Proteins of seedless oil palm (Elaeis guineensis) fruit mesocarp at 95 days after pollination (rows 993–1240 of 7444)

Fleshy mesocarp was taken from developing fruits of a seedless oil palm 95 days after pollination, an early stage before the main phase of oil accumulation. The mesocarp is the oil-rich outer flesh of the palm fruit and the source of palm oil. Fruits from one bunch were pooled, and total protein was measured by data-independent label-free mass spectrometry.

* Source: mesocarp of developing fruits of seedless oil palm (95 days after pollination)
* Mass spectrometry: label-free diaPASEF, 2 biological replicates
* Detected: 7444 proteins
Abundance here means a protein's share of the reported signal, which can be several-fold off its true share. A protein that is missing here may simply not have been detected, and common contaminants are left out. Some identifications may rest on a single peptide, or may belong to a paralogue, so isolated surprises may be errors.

ncbi_105038262 (XP_010912308.1 beta-fructofuranosidase, insoluble isoenzyme 3 isoform X1): 0.017%; ncbi_105041928 (XP_010917299.1 14-3-3-like protein): 0.017%; ncbi_105054574 (XP_010934410.2 uncharacterized protein LOC105054574 isoform X1): 0.017%; ncbi_105049038 (XP_010926874.1 40S ribosomal protein S25): 0.017%; ncbi_105060250 (XP_010942172.1 uncharacterized protein LOC105060250 isoform X1): 0.017%; ncbi_105042875 (XP_010918528.1 salutaridine reductase isoform X1): 0.017%; ncbi_105034012 (XP_010907335.1 ferredoxin--NADP reductase, root isozyme, chloroplastic isoform X1): 0.017%; ncbi_105047067 (XP_010924161.1 2-hydroxyacyl-CoA lyase): 0.017%; ncbi_105039095 (XP_010913398.1 protein disulfide isomerase-like 2-3): 0.017%; ncbi_105054280 (XP_010934074.1 phosphoglucomutase, chloroplastic): 0.017%; ncbi_105046592 (XP_010923533.1 probable ribose-5-phosphate isomerase 3, chloroplastic): 0.017%; ncbi_105052608 (XP_029122720.1 probable prefoldin subunit 3 isoform X1): 0.017%; ncbi_105042333 (XP_010917797.1 sushi, nidogen and EGF-like domain-containing protein 1): 0.017%; ncbi_105043252 (XP_010919028.1 nascent polypeptide-associated complex subunit alpha-like protein 4): 0.017%; ncbi_105046630 (XP_010923582.1 heparanase-like protein 2 isoform X1): 0.017%; ncbi_105049039 (XP_010926875.1 uncharacterized protein At2g27730, mitochondrial): 0.017%; ncbi_105057198 (XP_010938005.1 superoxide dismutase): 0.017%; ncbi_105056460 (XP_010936967.1 omega-amidase, chloroplastic): 0.017%; ncbi_105041721 (XP_010917030.1 NAP1-related protein 2): 0.017%; ncbi_105054238 (XP_010934018.1 uncharacterized protein LOC105054238): 0.017%; ncbi_105038565 (XP_019701383.1 uncharacterized protein LOC105038565): 0.017%; ncbi_105033861 (XP_010907120.1 ubiquitin-like domain-containing protein CIP73): 0.017%; ncbi_105034997 (XP_010908676.1 alpha-humulene synthase isoform X1): 0.017%; ncbi_105037223 (XP_010911246.1 vacuolar-processing enzyme): 0.017%.
ncbi_105053031 (XP_010932333.1 probable pectinesterase/pectinesterase inhibitor 12): 0.017%; ncbi_105051134 (XP_029122574.1 protein BONZAI 1): 0.017%; ncbi_105036564 (XP_010910623.1 lysosomal Pro-X carboxypeptidase): 0.017%; ncbi_105046044 (XP_010922833.1 chaperone protein dnaJ 10): 0.017%; ncbi_105052750 (XP_010931990.1 2-isopropylmalate synthase A): 0.016%; ncbi_105032647 (XP_010905449.1 proteasome subunit beta type-5): 0.016%; ncbi_105043653 (XP_010919587.1 T-complex protein 1 subunit alpha): 0.016%; ncbi_105043671 (XP_010919615.1 tyrosine--tRNA ligase 1, cytoplasmic): 0.016%; ncbi_105051320 (XP_010910627.2 CBBY-like protein): 0.016%; ncbi_105034284 (XP_010907668.1 LOW QUALITY PROTEIN: probable glutathione peroxidase 2): 0.016%; ncbi_105036974 (XP_010910991.2 peroxidase 12-like): 0.016%; ncbi_105054772 (XP_010934665.1 40S ribosomal protein S20-1): 0.016%; ncbi_105048272 (XP_010925838.1 BURP domain-containing protein 6): 0.016%; ncbi_105045232 (XP_010921740.1 60S ribosomal protein L10a): 0.016%; ncbi_105055981 (XP_010936331.1 40S ribosomal protein S19-3): 0.016%; ncbi_105054403 (XP_010934193.1 ER membrane protein complex subunit 8/9 homolog): 0.016%; ncbi_105047318 (XP_010924498.1 uncharacterized protein LOC105047318): 0.016%; ncbi_105042853 (XP_010918497.1 thioredoxin M1, chloroplastic isoform X1): 0.016%; ncbi_105035665 (XP_029117848.1 serine--tRNA ligase isoform X1): 0.016%; ncbi_105053394 (XP_010932820.1 1,2-dihydroxy-3-keto-5-methylthiopentene dioxygenase 1): 0.016%; ncbi_105049207 (XP_010927080.1 glycine cleavage system H protein 2, mitochondrial): 0.016%; ncbi_105036793 (XP_019703249.1 pectinesterase): 0.016%; ncbi_105046303 (XP_010923161.1 chromatin modification-related protein eaf-1): 0.016%; ncbi_105052500 (XP_010931632.1 bifunctional protein FolD 2): 0.016%.
ncbi_105036116 (XP_010910158.1 novel plant SNARE 13): 0.016%; ncbi_105049306 (XP_010927215.1 uncharacterized protein LOC105049306): 0.016%; ncbi_105032995 (XP_010905911.1 universal stress protein PHOS32): 0.016%; ncbi_105057551 (XP_029124043.1 universal stress protein PHOS34): 0.016%; ncbi_105032440 (XP_010905197.1 SNF1-related protein kinase regulatory subunit gamma-1): 0.016%; ncbi_105045880 (XP_010922610.1 cinnamoyl-CoA reductase 1): 0.016%; ncbi_105036392 (XP_010910465.1 cytochrome c): 0.016%; ncbi_105038508 (XP_010912634.1 dirigent protein 2): 0.016%; ncbi_105046781 (XP_010923804.1 probable glutathione S-transferase parA): 0.016%; ncbi_105044971 (XP_010921395.1 pentatricopeptide repeat-containing protein At1g13040, mitochondrial): 0.016%; ncbi_105060863 (XP_010943016.1 tuliposide A-converting enzyme 2, chloroplastic): 0.016%; ncbi_105049537 (XP_010927510.1 D-3-phosphoglycerate dehydrogenase 3, chloroplastic): 0.016%; ncbi_105043983 (XP_010920046.1 probable NADH dehydrogenase [ubiquinone] 1 alpha subcomplex subunit 12): 0.016%; ncbi_105059874 (XP_010941664.1 probable gamma-aminobutyrate transaminase 3, mitochondrial): 0.016%; ncbi_105059813 (XP_010941563.1 probable alpha-glucosidase Os06g0675700): 0.016%; ncbi_105050898 (XP_029122158.1 aspartate--tRNA ligase 2, cytoplasmic isoform X1): 0.016%; ncbi_105048549 (XP_010926191.1 uncharacterized protein LOC105048549): 0.016%; ncbi_105042462 (XP_010917990.1 ATP-dependent Clp protease ATP-binding subunit CLPT1, chloroplastic): 0.016%; ncbi_105045720 (XP_010922391.1 2-oxoglutarate dehydrogenase, mitochondrial): 0.016%; ncbi_105045947 (XP_010922696.1 proactivator polypeptide-like 1): 0.016%; ncbi_105060961 (XP_010943162.1 aminopeptidase P1 isoform X1): 0.016%; ncbi_105042941 (XP_010918620.1 RGG repeats nuclear RNA binding protein A): 0.016%; ncbi_105059590 (XP_010941239.1 uncharacterized protein LOC105059590): 0.016%; ncbi_105050364 (XP_010928641.1 26S proteasome regulatory subunit 4 homolog A): 0.016%.
ncbi_105034683 (XP_010908223.1 pyruvate kinase 1, cytosolic isoform X1): 0.016%; ncbi_105033080 (XP_010906036.1 histone H1): 0.016%; ncbi_105034333 (XP_010907756.1 cathepsin B-like protease 3): 0.016%; ncbi_105038369 (XP_010912461.1 PI-PLC X domain-containing protein At5g67130): 0.016%; ncbi_105051146 (XP_010929755.1 beta-galactosidase 15 isoform X1): 0.016%; ncbi_105056662 (XP_010937250.1 alanine aminotransferase 2 isoform X1): 0.016%; ncbi_105041102 (XP_010916205.1 probable inactive receptor kinase At1g48480): 0.016%; ncbi_105059147 (XP_029124493.1 uncharacterized protein LOC105059147 isoform X1): 0.016%; ncbi_105049086 (XP_010926935.1 obg-like ATPase 1): 0.016%; ncbi_105060382 (XP_010942358.1 uncharacterized protein LOC105060382): 0.016%; ncbi_105046530 (XP_010923440.1 dolichyl-diphosphooligosaccharide--protein glycosyltransferase 48 kDa subunit): 0.016%; ncbi_105057492 (XP_010938420.1 uncharacterized protein LOC105057492 isoform X1): 0.016%; ncbi_105058084 (XP_019710680.1 probable small nuclear ribonucleoprotein G isoform X1): 0.016%; ncbi_105057683 (XP_010938671.1 uncharacterized protein LOC105057683): 0.016%; ncbi_105045416 (XP_010921987.1 quinone oxidoreductase PIG3): 0.016%; ncbi_105047633 (XP_010924947.1 IAA-amino acid hydrolase ILR1-like 1): 0.016%; ncbi_105038952 (XP_010913191.1 fasciclin-like arabinogalactan protein 7): 0.015%; ncbi_105043617 (XP_010919522.1 NADH dehydrogenase [ubiquinone] 1 beta subcomplex subunit 8, mitochondrial): 0.015%; ncbi_105033880 (XP_010907148.1 copper transport protein ATX1 isoform X1): 0.015%; ncbi_105035520 (XP_029117803.1 NADPH-dependent aldehyde reductase-like protein, chloroplastic): 0.015%; ncbi_105048003 (XP_019707370.1 xaa-Pro dipeptidase): 0.015%; ncbi_105057115 (XP_010937887.1 ERBB-3 BINDING PROTEIN 1): 0.015%; ncbi_105047594 (XP_010924885.1 UBP1-associated protein 2C): 0.015%; ncbi_105058217 (XP_010939384.1 prolyl-tRNA synthetase associated domain-containing protein 1 isoform X1): 0.015%.
ncbi_105039298 (XP_019710872.1 D-glycerate 3-kinase, chloroplastic): 0.015%; ncbi_105053163 (XP_010932564.1 hypersensitive-induced response protein-like protein 1): 0.015%; ncbi_105046766 (XP_010923778.1 thiosulfate/3-mercaptopyruvate sulfurtransferase 2): 0.015%; ncbi_105059436 (XP_010941031.1 uncharacterized protein LOC105059436): 0.015%; ncbi_105037606 (XP_010911547.1 LOW QUALITY PROTEIN: small nuclear ribonucleoprotein-associated protein B'-like, partial): 0.015%; ncbi_105057876 (XP_010938904.1 chorismate mutase 3, chloroplastic): 0.015%; ncbi_105057590 (XP_010938541.1 coatomer subunit epsilon-1): 0.015%; ncbi_105058159 (XP_010939296.1 uncharacterized protein LOC105058159): 0.015%; ncbi_105035427 (XP_010909277.1 4-hydroxy-3-methylbut-2-enyl diphosphate reductase, chloroplastic isoform X1): 0.015%; ncbi_105054243 (XP_010934027.1 nascent polypeptide-associated complex subunit alpha-like protein 4): 0.015%; ncbi_105056346 (XP_010936815.1 heat shock 70 kDa protein 17): 0.015%; ncbi_105036436 (XP_010910507.1 acidic endochitinase, partial): 0.015%; ncbi_105051566 (XP_010930371.1 uncharacterized protein LOC105051566): 0.015%; ncbi_105049540 (XP_010927514.1 ATP synthase subunit b', chloroplastic): 0.015%; ncbi_105039288 (XP_010913698.1 villin-5): 0.015%; ncbi_105042497 (XP_010918040.1 protein TIC110, chloroplastic): 0.015%; ncbi_105050809 (XP_010929278.1 plasma membrane ATPase): 0.015%; ncbi_105054172 (XP_010933920.1 CDGSH iron-sulfur domain-containing protein NEET): 0.015%; ncbi_105046013 (XP_010922789.1 26S proteasome regulatory subunit 6B homolog): 0.015%; ncbi_105058393 (XP_010939618.1 chlorophyll a-b binding protein CP24 10A, chloroplastic): 0.015%; ncbi_105053203 (XP_010932587.1 TPR repeat-containing thioredoxin TDX isoform X1): 0.015%; ncbi_105050529 (XP_010928895.1 aspartyl protease family protein At5g10770-like): 0.015%; ncbi_105039145 (XP_010913466.1 protein CREG1): 0.015%; ncbi_105057229 (XP_010938052.1 60S ribosomal protein L10): 0.015%.
ncbi_105043760 (XP_029119992.1 protein mago nashi homolog isoform X1): 0.015%; ncbi_105058926 (XP_010940311.1 coatomer subunit delta-2): 0.015%; ncbi_105044153 (XP_010920260.1 uncharacterized protein LOC105044153 isoform X1): 0.015%; ncbi_105033382 (XP_010906449.1 binding partner of ACD11 1): 0.015%; ncbi_105040685 (XP_019705100.1 protein HEADING DATE 3A isoform X1): 0.015%; ncbi_105058338 (XP_010939529.1 40S ribosomal protein S9-2): 0.015%; ncbi_105033962 (XP_010907249.1 glucan endo-1,3-beta-glucosidase): 0.015%; ncbi_105053198 (XP_010932581.1 prohibitin-3, mitochondrial): 0.015%; ncbi_105059788 (XP_019711226.1 delta-aminolevulinic acid dehydratase, chloroplastic isoform X1): 0.015%; ncbi_105035442 (XP_010909300.2 protein RALF-like 33): 0.015%; ncbi_105040237 (XP_010914972.1 profilin-2): 0.015%; ncbi_105033207 (XP_010906198.1 nuclear transcription factor Y subunit B-3): 0.015%; ncbi_105060962 (XP_010943167.1 soluble inorganic pyrophosphatase 6, chloroplastic): 0.015%; ncbi_105038077 (XP_010912069.1 DEAD-box ATP-dependent RNA helicase 56 isoform X1): 0.015%; ncbi_105045705 (XP_010922375.1 RNA-binding KH domain-containing protein RCF3): 0.014%; ncbi_105038542 (XP_010912686.1 far upstream element-binding protein 1): 0.014%; ncbi_105053894 (XP_010933530.1 LOW QUALITY PROTEIN: NAD-dependent malic enzyme 62 kDa isoform, mitochondrial): 0.014%; ncbi_105038764 (XP_010912953.1 cytochrome b5): 0.014%; ncbi_105055537 (XP_010935673.1 probable aldo-keto reductase 1): 0.014%; ncbi_105035340 (XP_010909191.1 uncharacterized protein LOC105035340 isoform X1): 0.014%; ncbi_105037620 (XP_029118188.1 hydroxyacylglutathione hydrolase cytoplasmic isoform X1): 0.014%; ncbi_105057001 (XP_010937720.1 probable glutathione S-transferase DHAR1, cytosolic, partial): 0.014%; ncbi_105047052 (XP_010924141.1 guanine nucleotide-binding protein subunit beta-like protein A): 0.014%; ncbi_105052972 (XP_010932264.1 28 kDa ribonucleoprotein, chloroplastic): 0.014%.
ncbi_105041050 (XP_010916177.1 probable inactive receptor kinase At2g26730): 0.014%; ncbi_105055494 (XP_010935636.1 clathrin light chain 2): 0.014%; ncbi_105044026 (XP_010920100.1 prostaglandin E synthase 2): 0.014%; ncbi_105034692 (XP_010908240.1 chorismate mutase 2): 0.014%; ncbi_105033747 (XP_010906959.1 oxygen-evolving enhancer protein 2, chloroplastic): 0.014%; ncbi_105043676 (XP_010919627.1 60S ribosomal protein L15): 0.014%; ncbi_105048848 (XP_010926628.1 eukaryotic translation initiation factor 3 subunit D): 0.014%; ncbi_105042757 (XP_010918371.1 nascent polypeptide-associated complex subunit beta isoform X1): 0.014%; ncbi_105057074 (XP_010937822.1 isovaleryl-CoA dehydrogenase, mitochondrial isoform X1): 0.014%; ncbi_105032581 (XP_029116887.1 anthranilate synthase alpha subunit 1, chloroplastic isoform X1): 0.014%; ncbi_105039768 (XP_010914334.1 coproporphyrinogen-III oxidase 1, chloroplastic): 0.014%; ncbi_105060861 (XP_010943013.1 probable carboxylesterase 12): 0.014%; ncbi_105059621 (XP_010941294.1 glycine-rich protein 2): 0.014%; ncbi_105052845 (XP_010932103.1 uncharacterized protein LOC105052845): 0.014%; ncbi_105060386 (XP_010942361.1 cytochrome b-c1 complex subunit Rieske-4, mitochondrial): 0.014%; ncbi_105060367 (XP_010942336.1 multiple organellar RNA editing factor 8, chloroplastic/mitochondrial): 0.014%; ncbi_105048275 (XP_029121345.1 LOW QUALITY PROTEIN: BURP domain-containing protein 3): 0.014%; ncbi_105041894 (XP_010917262.1 activator of 90 kDa heat shock protein ATPase homolog): 0.014%; ncbi_105059882 (XP_010941678.1 glyceraldehyde-3-phosphate dehydrogenase GAPCP1, chloroplastic): 0.014%; ncbi_105035062 (XP_010908763.1 ribonuclease 2): 0.014%; ncbi_105037714 (XP_010911650.3 receptor-like protein EIX1): 0.014%; ncbi_105033267 (XP_010906298.3 subtilisin-like protease SBT1.2, partial): 0.014%; ncbi_105035870 (XP_019703028.1 subtilisin-like protease SBT1.7): 0.014%; ncbi_105043551 (XP_010919426.1 subtilisin-like protease SBT1.2): 0.014%.
ncbi_105049654 (XP_010927685.1 frataxin, mitochondrial isoform X1): 0.014%; ncbi_105045627 (XP_010922283.1 uncharacterized protein LOC105045627): 0.014%; ncbi_105052647 (XP_010931832.1 peroxidase 3): 0.014%; ncbi_105036964 (XP_010910981.1 LOW QUALITY PROTEIN: IN2-2 protein-like, partial): 0.014%; ncbi_105033044 (XP_010905993.1 ferredoxin, root R-B1): 0.014%; ncbi_105052673 (XP_010931875.1 multiple organellar RNA editing factor 9, chloroplastic isoform X1): 0.014%; ncbi_105058778 (XP_010940120.1 bifunctional phosphatase IMPL2, chloroplastic isoform X1): 0.014%; ncbi_105049182 (XP_010927051.1 glutaredoxin-C8): 0.014%; ncbi_105032523 (XP_010905285.1 peroxidase 35): 0.014%; ncbi_105042653 (XP_010918241.1 ubiquitin domain-containing protein DSK2b isoform X1): 0.014%; ncbi_105056778 (XP_010937384.2 peroxidase 17): 0.014%; ncbi_105038408 (XP_010912515.1 dirigent protein 19): 0.014%; ncbi_105047772 (XP_010925147.1 subtilisin-like protease SBT1.7): 0.014%; ncbi_105051026 (XP_010929589.1 glutamate-1-semialdehyde 2,1-aminomutase, chloroplastic): 0.014%; ncbi_105050403 (XP_010928704.1 60S ribosomal protein L7-2): 0.014%; ncbi_105061406 (XP_010943742.1 dihydrolipoyllysine-residue succinyltransferase component of 2-oxoglutarate dehydrogenase complex 1, mitochondrial isoform X1): 0.014%; ncbi_105038407 (XP_010912514.1 dirigent protein 22-like): 0.014%; ncbi_105034443 (XP_029117467.1 serine carboxypeptidase 1): 0.014%; ncbi_109506733 (XP_019710950.1 uncharacterized protein LOC109506733): 0.014%; ncbi_105035573 (XP_010909477.1 membrane steroid-binding protein 1): 0.014%; ncbi_105061452 (XP_010943800.1 IAA-amino acid hydrolase ILR1-like 3 isoform X1): 0.014%; ncbi_105038241 (XP_010912277.1 ACT domain-containing protein ACR12): 0.014%; ncbi_105041131 (XP_010916258.1 T-complex protein 1 subunit delta): 0.014%; ncbi_105050504 (XP_010928855.1 uncharacterized protein LOC105050504 isoform X1): 0.014%.
ncbi_105043956 (XP_010919989.1 TOM1-like protein 1): 0.014%; ncbi_105044643 (XP_010920911.1 protein disulfide isomerase-like 5-1): 0.014%; ncbi_105050734 (XP_010929165.1 early nodulin-like protein 3): 0.014%; ncbi_105039698 (XP_010914253.1 polygalacturonase QRT3): 0.014%; ncbi_105035776 (XP_019702994.2 GEM-like protein 1, partial): 0.014%; ncbi_105053754 (XP_010933325.1 26S proteasome non-ATPase regulatory subunit 4 homolog isoform X1): 0.014%; ncbi_105058024 (XP_029124195.1 uncharacterized protein LOC105058024): 0.014%; ncbi_105058265 (XP_010939450.1 presequence protease 1, chloroplastic/mitochondrial isoform X1): 0.014%; ncbi_105053104 (XP_010932432.1 40S ribosomal protein S3-3 isoform X1): 0.014%; ncbi_105035094 (XP_010908806.2 uncharacterized protein LOC105035094): 0.014%; ncbi_105057910 (XP_010938930.1 serine--tRNA ligase): 0.014%; ncbi_105035488 (XP_010909358.1 actin-depolymerizing factor 7): 0.014%; ncbi_105059256 (XP_010940789.1 TOM1-like protein 1): 0.014%; ncbi_105041236 (XP_010916410.1 uncharacterized protein LOC105041236): 0.014%; ncbi_105052652 (XP_010931846.1 thioredoxin-like protein CXXS1): 0.014%; ncbi_105056599 (XP_010937155.3 subtilisin-like protease SBT1.2): 0.014%; ncbi_105050155 (XP_019708079.1 oryzain alpha chain isoform X1): 0.014%; ncbi_105054433 (XP_010934236.1 mitochondrial import receptor subunit TOM9-2): 0.014%; ncbi_105049872 (XP_029122573.1 cytochrome b6-f complex iron-sulfur subunit, chloroplastic): 0.013%; ncbi_105043596 (XP_010919480.1 uncharacterized protein LOC105043596): 0.013%; ncbi_105055571 (XP_010935720.1 thioredoxin-like 3-2, chloroplastic isoform X1): 0.013%; ncbi_105056975 (XP_010937682.1 arginine biosynthesis bifunctional protein ArgJ, chloroplastic isoform X1): 0.013%; ncbi_105051149 (XP_010929760.1 alpha-soluble NSF attachment protein): 0.013%; ncbi_105052030 (XP_010931015.1 LOW QUALITY PROTEIN: carotenoid 9,10(9',10')-cleavage dioxygenase): 0.013%.
ncbi_105035023 (XP_010908714.1 60S ribosomal protein L21-1): 0.013%; ncbi_105042733 (XP_010918336.1 serine hydroxymethyltransferase, mitochondrial): 0.013%; ncbi_105058068 (XP_010939149.1 biotin carboxyl carrier protein of acetyl-CoA carboxylase, chloroplastic isoform X1): 0.013%; ncbi_105035588 (XP_010909491.1 dihydrolipoyllysine-residue acetyltransferase component 4 of pyruvate dehydrogenase complex, chloroplastic): 0.013%; ncbi_105055621 (XP_010935814.1 malate dehydrogenase): 0.013%; ncbi_105032854 (XP_010905736.2 nudix hydrolase 26, chloroplastic): 0.013%; ncbi_105058813 (XP_010940202.1 putative uncharacterized protein YDL057W isoform X1): 0.013%; ncbi_105044852 (XP_010921195.1 ABC transporter I family member 6, chloroplastic): 0.013%; ncbi_105056923 (XP_010937601.1 60S ribosomal protein L13a-2): 0.013%; ncbi_105039892 (XP_010914507.1 probable polygalacturonase): 0.013%; ncbi_105042834 (XP_010918476.1 UPF0426 protein At1g28150, chloroplastic): 0.013%; ncbi_105058720 (XP_010940039.1 uncharacterized protein At4g28440 isoform X1): 0.013%; ncbi_105056105 (XP_010936489.2 erlin-2-B): 0.013%; ncbi_105061270 (XP_010943581.1 60S ribosomal protein L6): 0.013%; ncbi_105042708 (XP_010918305.1 small heat shock protein, chloroplastic): 0.013%; ncbi_105048177 (XP_010925692.1 GDSL esterase/lipase At5g45910): 0.013%; ncbi_105039295 (XP_010913704.1 glutaredoxin-C8): 0.013%; ncbi_105044571 (XP_010920808.1 ERBB-3 BINDING PROTEIN 1 isoform X1): 0.013%; ncbi_105041809 (XP_010917140.1 26S proteasome non-ATPase regulatory subunit 11 homolog): 0.013%; ncbi_105054276 (XP_010934070.2 LOW QUALITY PROTEIN: ribosome-binding factor PSRP1, chloroplastic): 0.013%; ncbi_109505336 (XP_019703380.1 uncharacterized protein LOC109505336): 0.013%; ncbi_105056894 (XP_010937564.1 uncharacterized protein LOC105056894): 0.013%; ncbi_105045363 (XP_010921920.1 protein EARLY RESPONSIVE TO DEHYDRATION 15): 0.013%; ncbi_105042762 (XP_010918379.1 nicotinamidase 2): 0.013%.
ncbi_105056534 (XP_010937054.1 beta-xylosidase/alpha-L-arabinofuranosidase 2): 0.013%; ncbi_105052456 (XP_019709043.1 LOW QUALITY PROTEIN: probable calcium-binding protein CML49): 0.013%; ncbi_105045157 (XP_019706488.1 malignant T-cell-amplified sequence 1 homolog): 0.013%; ncbi_105033395 (XP_010906466.1 perakine reductase): 0.013%; ncbi_105033023 (XP_010905956.1 ATP synthase subunit delta, chloroplastic): 0.013%; ncbi_105057913 (XP_019710811.1 fasciclin-like arabinogalactan protein 17): 0.013%; ncbi_105036311 (XP_010910380.1 stress-related protein): 0.013%; ncbi_105032124 (XP_010904781.1 probable nucleolar protein 5-2): 0.013%.